== Uncharacterized Nudix hydrolase P35G2.12 (SPBP35G2.12) in Schizosaccharomyces pombe ==

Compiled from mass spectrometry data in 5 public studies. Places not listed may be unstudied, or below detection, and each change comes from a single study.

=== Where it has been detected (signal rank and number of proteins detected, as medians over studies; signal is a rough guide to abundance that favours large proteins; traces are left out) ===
cultured cells  no. 1300 of 2400 (3 studies, 800 to 1300)

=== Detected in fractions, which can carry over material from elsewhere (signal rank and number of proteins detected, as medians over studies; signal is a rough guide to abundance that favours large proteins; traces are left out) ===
cultured cells, culture medium  no. 240 of 2800 (1 study)

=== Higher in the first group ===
phosphate-free medium for 4 h vs before starvation — Schizosaccharomyces pombe whole-cell lysates — 1.6×
phosphate-free medium for 8 h vs before starvation — Schizosaccharomyces pombe whole-cell lysates — 2.5×
phosphate-free medium for 12 h vs before starvation — Schizosaccharomyces pombe whole-cell lysates — 2.9×
phosphate-free medium for 24 h vs before starvation — Schizosaccharomyces pombe whole-cell lysates — 3.6×